**LOC100784099 (Protein-synthesizing GTPase), Glycine max**

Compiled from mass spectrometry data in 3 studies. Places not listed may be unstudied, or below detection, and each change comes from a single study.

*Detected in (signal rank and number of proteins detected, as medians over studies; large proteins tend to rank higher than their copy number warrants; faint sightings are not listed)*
radicle; #420 of 3100 (1 study)
root; #680 of 5500 (1 study)
tofu; #730 of 1300 (1 study)